# Mus musculus Hsd11b1 – 11-beta-hydroxysteroid dehydrogenase 1

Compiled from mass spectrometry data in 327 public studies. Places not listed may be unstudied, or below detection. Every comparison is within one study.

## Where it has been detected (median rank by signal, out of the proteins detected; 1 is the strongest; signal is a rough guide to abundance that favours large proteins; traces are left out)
  Hoxb8-derived neutrophils  #130 of 3900 (1 study)
  adipose tissue  #260 of 6500 (1 study)
  superior mesenteric artery  #160 of 2400 (1 study)
  hepatocytes  #210 of 3900 (5 studies, 73 to 780)
  subcutaneous white adipose tissue  #270 of 6100 (3 studies, 110 to 300)
  liver  #240 of 4500 (96 studies, middle half 160 to 340)
  primary hepatocytes  #280 of 4900 (2 studies, 130 to 420)
  bone marrow neutrophils  #250 of 3700 (4 studies, 180 to 1700)
  lung  #430 of 5000 (21 studies, middle half 280 to 620)
  gonadal adipose tissue  #560 of 6400 (1 study)
  pulmonary artery smooth muscle cells  #340 of 2200 (1 study)
  subcutaneous adipose tissue  #590 of 6200 (2 studies, 590 to 600)
  cecal submucosal edema  #380 of 2100 (1 study)
  blood myeloid cells  #670 of 6000 (1 study)
  gonadal white adipose tissue  #280 of 1000 (1 study)
  brown adipose tissue  #570 of 3800 (12 studies, middle half 400 to 810)
  astrocytes  #790 of 6200 (1 study)
  synovial fluid  #450 of 2000 (1 study)
  natural killer cells  #700 of 4600 (1 study)
  lung neutrophils  #650 of 4000 (2 studies, 300 to 1000)
  lung tumor  #830 of 5500 (1 study)
  naive CD8+ T cells  #790 of 4700 (2 studies, 780 to 800)
  liver-recruited macrophages  #850 of 4600 (1 study)
  visceral adipose tissue  #1000 of 6300 (2 studies, 950 to 1100)
  lymph node fibroblastic reticular cells  #760 of 2800 (1 study)
  epididymal white adipose tissue  #1000 of 4800 (5 studies, 110 to 2900)
  monocytic MDSCs  #660 of 1900 (1 study)
  spleen  #1200 of 6600 (9 studies, middle half 1000 to 1800)
  T cells  #1100 of 5100 (2 studies, 610 to 1600)
  bone marrow  #1100 of 4400 (4 studies, 880 to 1300)
  thymus  #1500 of 7900 (2 studies, 970 to 2000)
  cortex  #1400 of 6700 (1 study)
  calvaria  #1200 of 4600 (1 study)
  kidney  #1300 of 5100 (23 studies, middle half 900 to 1500)
  forearm bone  #1400 of 6400 (1 study)
  pelvis  #1400 of 6100 (1 study)
  liver sinusoidal endothelial cells  #1500 of 6500 (1 study)
  thoracic aorta  #1700 of 7900 (1 study)
  mammary xenograft tumor (Homo sapiens with Mus musculus)  #1900 of 8100 (1 study)
  femur  #1700 of 6200 (1 study)
  cerebellum  #1800 of 6300 (6 studies, 1000 to 3600)
  muscle-tendon junction  #1400 of 3400 (1 study)
  CD4+ T cells  #2000 of 7100 (6 studies, 650 to 4600)
  gonadal white adipocytes  #2100 of 7600 (1 study)
  aortic root  #1200 of 2400 (1 study)
  small intestine  #1900 of 6000 (2 studies, 1600 to 2200)
  pancreas  #2200 of 7400 (2 studies, 1900 to 2500)
  3T3-L1 adipocytes  #1200 of 2200 (1 study)
  kidney (Mus musculus with Mouse kidney parvovirus)  #1200 of 2100 (1 study)
  alveolar type 2 cells  #1600 of 3700 (1 study)
  jejunum  #2400 of 7600 (2 studies, 1200 to 3500)
  brain endothelial cells  #2000 of 5500 (3 studies, 1500 to 2500)
  tibialis anterior muscle  #1300 of 2300 (2 studies, 930 to 1800)
  lineage-negative bone marrow cells  #1800 of 4000 (1 study)
  intestine  #2100 of 5300 (2 studies, 1500 to 2600)
  peritoneal mast cells  #2000 of 4700 (1 study)
  large intestine  #2400 of 7300 (1 study)
  peritoneal macrophages  #2400 of 6800 (1 study)
  CD8+ T cells  #2400 of 6800 (8 studies, middle half 1400 to 3400)
  back skin dermis  #1300 of 1900 (1 study)
  forebrain  #2700 of 7600 (1 study)
  γδT17 cells  #2400 of 6100 (1 study)
  glomeruli  #3100 of 9700 (1 study)
  thalamus  #2900 of 8800 (1 study)
  reprogrammed hepatocytes  #2000 of 3800 (1 study)
  naive CD4+ T cells  #1800 of 3100 (1 study)
  tendon  #1900 of 3600 (1 study)
  colon  #3000 of 8800 (3 studies, 2200 to 6800)
  cardiomyocytes  #2400 of 5500 (1 study)
  heart  #2300 of 4800 (11 studies, middle half 2000 to 2900)
  splenic red pulp macrophages  #2700 of 6400 (1 study)
  skeletal muscle  #2100 of 3700 (6 studies, 1400 to 4400)
  gastric epithelial cells  #2400 of 4400 (1 study)
  stomach  #3200 of 7400 (2 studies, 3000 to 3300)
  hippocampus  #2900 of 5900 (14 studies, middle half 2000 to 3300)
  left ventricle  #2700 of 4800 (3 studies, 2300 to 3400)
  kidney tubules  #3000 of 6100 (2 studies, 2900 to 3200)
  cerebral cortex  #3300 of 7000 (5 studies, 3100 to 4100)
  brain  #3300 of 6700 (15 studies, middle half 2900 to 3600)
  soleus muscle  #2800 of 4900 (2 studies, 2300 to 3300)
  right ventricle  #2800 of 4800 (2 studies, 2600 to 3000)
  hypothalamus  #3400 of 7100 (3 studies, 3300 to 4400)
  blood progenitor cells  #3700 of 8300 (1 study)
  spinal cord macrophages  #3800 of 8400 (1 study)
  quadriceps muscle  #2700 of 4000 (1 study)
  colon (Mus musculus with Citrobacter rodentium)  #2900 of 4700 (1 study)
  preosteoclasts  #3200 of 5600 (1 study)
  diaphragm  #3400 of 6100 (1 study)
  bone marrow inflammatory monocytes  #3600 of 6700 (1 study)
  bone marrow monocytes  #2800 of 4100 (1 study)
  heart left ventricle  #3100 of 5000 (1 study)
  AML cells  #3400 of 5600 (1 study)
  B cells  #3200 of 5000 (2 studies, 2100 to 4300)
  proximal colon  #3500 of 5900 (1 study)
  Hoxb8 progenitor cells  #3200 of 4800 (1 study)
  pericytes  #3300 of 5000 (1 study)
  prefrontal cortex  #3700 of 6200 (1 study)
  sciatic nerve  #3600 of 5800 (2 studies, 2500 to 4800)
  activated CD4+ T cells  #3300 of 4800 (1 study)
  ileum  #3800 of 6100 (1 study)
  striatum  #4500 of 8300 (2 studies, 4100 to 5000)
  cytotoxic T cells  #4100 of 6800 (2 studies, 4000 to 4300)
  leukemia stem cells  #4000 of 6100 (2 studies, 2400 to 5600)
  hippocampal neurons  #4700 of 7300 (2 studies, 4500 to 5000)
  microglia  #4600 of 7000 (1 study)

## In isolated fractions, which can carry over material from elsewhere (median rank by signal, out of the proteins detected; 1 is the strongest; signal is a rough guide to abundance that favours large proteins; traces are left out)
  adipocytes, extracellular vesicles  #38 of 1800 (1 study)
  liver, cytoplasm  #93 of 6600 (1 study)
  primary hepatocytes, insoluble fraction  #84 of 2200 (1 study)
  liver, membranes  #150 of 3500 (1 study)
  lung, extracellular vesicles  #160 of 2600 (1 study)
  liver, nucleus  #170 of 2800 (1 study)
  lung, integral membranes  #230 of 2200 (1 study)
  liver, mitochondria  #230 of 1600 (7 studies, 130 to 290)
  liver, nuclear extract  #560 of 6500 (1 study)
  liver, post-nuclear supernatant  #460 of 3800 (1 study)
  lung, insoluble fraction  #340 of 2000 (1 study)
  brown adipose tissue, mitochondria  #440 of 2700 (2 studies, 330 to 560)
  kidney, integral membranes  #360 of 1700 (1 study)
  bone marrow, membranes  #810 of 8500 (1 study)
  spleen, integral membranes  #440 of 2200 (1 study)
  lung, soluble fraction  #440 of 1900 (1 study)
  lung, nuclear extract  #1100 of 7400 (1 study)
  bone marrow neutrophils, neutrophil extracellular traps  #890 of 4600 (1 study)
  bone marrow neutrophils, neutrophil extracellular traps (Mus musculus with SFTS virus)  #880 of 4200 (1 study)
  heart, membranes  #720 of 2700 (1 study)
  brown adipocytes, mitochondria  #970 of 3200 (1 study)
  brain microvessels, microvascular fragments  #1700 of 9100 (1 study)

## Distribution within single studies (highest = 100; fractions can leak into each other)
  liver 100, kidney 21, brain 14
  lung 100, kidney 14, spleen 1, thymus 1
  cerebellum 100, hippocampus 56, cerebral cortex 42
  liver 100, kidney 20, brain 14
  liver 100, subcutaneous white adipose tissue 97, gonadal adipose tissue 46, lung 44, down to brain 5
  dorsal spinal cord 100, sciatic nerve 41

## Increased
  brain of C57BL/6J mice; 4 weeks vs 1 week of age: 6.2× (n=9)
  brown adipose tissue of mice; Emc3 knockout vs floxed control: 1.7× (n=3)
  distal colon of mice; treated vs untreated: 2.6× (n=8)
  neutrophils differentiated from mouse Hoxb8 cells for 4 days vs mouse Hoxb8 cell-derived progenitors, before differentiation; day 4 neutrophils vs day 0 progenitors, control cells: 60× (n=3)
  paraffin-embedded ileum of female C57BL/6 mice; Schistosoma mansoni infection (7 weeks) vs uninfected: quantified only in week 7 infected (n=3)
  paraffin-embedded ileum of female C57BL/6 mice; 7 weeks vs 5 weeks after Schistosoma mansoni infection: quantified only in week 7 infected (n=3)
  kidney of C57BL/6J mice; 4 weeks vs 1 week of age: 29× (n=10)
  kidney of adult male C57BL/6 mice; sepsis-associated acute kidney injury vs sepsis without kidney injury, both 24 h after LPS: 1.7× (n=6)
  mitochondria isolated from liver of adult C3H/HeJ mice; DEN-induced tumor vs nontumor tissue of DEN-treated mice: 2.1× (n=9)
  pancreatic islets of female mice; beta-cell Vps41 knockout vs floxed control: 4.7× (n=3)
  conditioned medium from ex vivo cultured perigonadal adipose tissue of adult male C57BL/6J mice; overfeeding-induced obesity vs ad libitum obesity: 5.4× (n=5)
  primary hepatocytes isolated from liver of adult male C57BL/6NTac mice and 2D-cultured vs liver of adult male C57BL/6NTac mice; 24 h 2D culture of primary hepatocytes vs whole liver: 2.9× (n=8)
  proximal colon of mice; treated vs untreated: 1.8× (n=8)
  back skin of adult mice; imiquimod with vehicle gel vs vehicle gel only: 2.5× (n=6)
  spleen of C57BL/6J mice; 4 weeks vs 1 week of age: 5.6× (n=10)
  spleen of C57BL/6J mice; 8 weeks vs 4 weeks of age: 1.9× (n=10)
  murine T cells; hypoxia vs normoxia, wild type: 2.7× (n=4)
  white adipose tissue of mice; 5% protein vs 20% protein diet, both high-carbohydrate, wild type: 2.9× (n=4)

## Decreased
  adipocyte-derived extracellular vesicles from epididymal white adipose tissue of male C57BL/6J mice, isolated by ultracentrifugation; obese vs lean mice, ultracentrifugation-isolated AdEVs: 9.9× (n=4)
  adipocyte-derived extracellular vesicles from epididymal white adipose tissue of male C57BL/6J mice, isolated by size-exclusion chromatography; obese vs lean mice, SEC-isolated AdEVs: 19× (n=4)
  aorta arch of adult male Ldlr-/- mice; high-fat diet vs normal chow diet: 4.4× (n=5)
  primary B cells from mouse lymph nodes; activated vs naive: quantified only in Naive (n=3)
  CD19+ B cells sorted from lymph nodes of adult C57BL/6 mice; LPS and IL-4 (24 h) vs naive: 3.6× (n=3)
  B cells purified from lymph nodes of adult C57BL/6 mice; anti-CD40 (40 h) vs naive: 2.4× (n=3)
  B cells purified from lymph nodes of adult C57BL/6 mice; anti-CD40 + IL-4 (40 h) vs naive: 5.5× (n=3)
  B cells purified from lymph nodes of adult C57BL/6 mice; anti-IgM + anti-CD40 (40 h) vs naive: 6.7× (n=3)
  B cells purified from lymph nodes of adult C57BL/6 mice; anti-IgM + anti-CD40 + IL-4 (40 h) vs naive: 7.5× (n=3)
  B cells purified from lymph nodes of adult C57BL/6 mice; anti-IgM + IL-4 (40 h) vs naive: 4.8× (n=3)
  FACS-sorted blood progenitor cells from mice; GATA-2 -77 enhancer mutant vs wild type: 6.3× (n=3)
  brown adipose tissue of adult mice; germline Ucp1 knockout vs wild type: 1.8× (n=8)
  interscapular brown adipose tissue of mice; high-fat diet vs normal chow diet: 13× (n=4)
  brown adipose tissue of mice; 12 weeks high-fat diet vs chow diet, in wild type: 1.8× (n=4)
  brown adipose tissue of adult male C57BL/6J mice; diet-induced obesity (high-fat diet) vs normal chow control: 1.5× (n=6)
  mouse C3H10T1/2 cells; Acly shRNA knockdown vs control: 4.6× (n=3)
  primary CD4+ T cells from mice transduced with a Foxk1 vector vs primary CD4+ T cells from mice transduced with an empty vector; FOXK1 overexpression vs empty vector, both activated with CD3/CD28 for 24 h: 1.5× (n=4)
  primary CD4+ T cells from mice transduced with an empty vector; CD3/CD28 activation for 48 h vs non-stimulated, empty vector: 1.6× (n=4)
  CD8+ T cells from wild-type mice; CD3/CD28 stimulation for 48 h vs not stimulated, Foxk1 knockout: 11× (n=4)
  epididymal visceral white adipose tissue of mice; 8 weeks high-fat diet vs 8 weeks regular chow: quantified only in chow 8 wk (n=5)
  heart tissue of mice; heterozygous Chchd10 mutant knock-in vs wild type: 1.3× (n=4)
  inguinal white adipose tissue of adult male C57BL/6J mice; high-fat diet-induced obesity vs chow-fed control: 1.6× (n=5)
  kidney of adult mice; unilateral ureteral obstruction vs sham operation: 1.6× (n=5)
  liver of C57BL/6N-background mice; Apc/Smad4 intestinal cancer cachexia vs wild-type littermates, females: 1.4× (n=2)
  liver of BALB/c nude mice; SEKI melanoma xenograft cachexia vs tumour-free controls, females: 1.6× (n=2)
  liver of male C57BL/6 mice; CCl4 vs olive oil control: 1.4× (n=3)
  liver of LAP-tTA/tetO-MYC mice; MYC-driven hepatocellular carcinoma (MYC on) vs normal liver (MYC off): 3.8× (n=9)
  livers of adult female mice after 24 h fasting; hepatocyte Tsc1 knockout with RagA GTP vs wild type: 2× (n=4)
  liver of mice; advanced NASH (fibrotic) vs normal: 2.6× (n=8)
  liver of mice; liver-specific Lonp1 knockout vs wild type: 6.2× (n=3)
  lung tissue of mice; bleomycin-induced fibrosis at day 28 vs healthy day 0: 1.9× (n=4)
  lung tissue of mice; bleomycin vs saline, in Vcan heterozygous mice: 1.8× (n=3)
  lung of adult C57BL/6J mice; bleomycin (21 days) vs PBS, in wild type: 1.7× (n=3)
  naive CD4+ T cells purified from spleens of mice; 24 h activation with anti-CD3/CD28 vs resting, young mice: 2.5× (n=3)
  right ventricle of mice; Pkp2 conditional knockout vs control: 1.4× (n=5)
  right ventricle of adult mice; high-fat diet, L-NAME and chronic hypoxia vs standard chow diet: 1.9× (n=4)
  subcutaneous white adipose tissue of adult male C57BL/6 mice; high-fat diet vs control diet: 5.7× (n=6)
  subcutaneous white adipose tissue of adult male C57BL/6 mice; high-fat diet in low responders vs control diet: 3.5× (n=5)
  visceral white adipose tissue of adult male C57BL/6 mice; high-fat diet vs control diet: 5.1× (n=6)
  visceral white adipose tissue of adult male C57BL/6 mice; high-fat diet in low responders vs control diet: 3.7× (n=6)
  white adipose tissue of mice; Fgf21 knockout vs wild type, both on high-fat 5% protein diet: 9.3× (n=3)

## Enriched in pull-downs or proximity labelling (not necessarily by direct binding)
  streptavidin pull-downs from mouse cells expressing ectromelia virus C15 protein constructs; C15-TurboID proximity labeling vs 802-TurboID control: 2.6× (n=5)
  pull-downs with avidin beads from mouse liver lysate; RACK2 pull-down vs beads without RACK2: 2.3× (n=2)

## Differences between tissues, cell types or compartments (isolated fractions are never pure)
  Mus musculus; isolated brain endothelial cells vs full brain tissue: 2.5× higher (n=4)
  Mus musculus synaptic membranes; cerebellum vs hippocampus, males: quantified only in cerebellum male (n=4)
  Mus musculus; cerebellum vs frontal cortex: 2.3× higher (n=8)
  Mus musculus; dorsal spinal cord vs dorsal root ganglia: quantified only in Spinal cord (n=6)
  Mus musculus; villi vs crypts, both pair-fed: 2.7× lower (n=7)
  Mus musculus; kidney vs brain: 1.4× higher (n=2)
  Mus musculus; kidney vs brain: 1.5× higher (n=2)
  Mus musculus nuclear extract; kidney vs liver, ZT4: 11× lower (n=3)
  Mus musculus nuclear extract; kidney vs liver, ZT7: 8.9× lower (n=3)
  Mus musculus nuclear extract; kidney vs liver, ZT10: 6.3× lower (n=3)
  hepatocytes sorted by CD73 and E-cadherin from mouse liver; lobule layer 8 vs lobule layer 1: 3.4× higher (n=5)
  Mus musculus; liver vs kidney: 2.7× higher (n=4)
  Mus musculus; liver vs brain: 6.9× higher (n=2)
  Mus musculus liver; pericentric heterochromatin vs whole nuclei, liver: 13× lower (n=3)
  Mus musculus; liver vs brain: 7.3× higher (n=2)
  Mus musculus; lung vs kidney: 6.4× higher (n=3)
  Mus musculus; pDC vs cDC2: 1.8× higher (n=4)
  Mus musculus; thymus vs spleen: 4.3× lower (n=3)